## Rattus norvegicus Zfand2b AN1-type zinc finger protein 2B

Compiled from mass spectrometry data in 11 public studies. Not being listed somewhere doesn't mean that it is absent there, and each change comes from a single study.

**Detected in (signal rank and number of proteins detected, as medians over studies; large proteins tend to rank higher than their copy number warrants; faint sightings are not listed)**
  spleen — no. 1500 of 2600 (1 study)
  PC12 cells — no. 2100 of 3900 (1 study)
  hippocampus — no. 3900 of 5600 (5 studies, 2100 to 4700)
  neurointermediate lobe of pituitary — no. 4900 of 7800 (1 study)
  frontal cortex — no. 4600 of 6700 (1 study)
  kidney — no. 5000 of 7600 (2 studies, 4500 to 5500)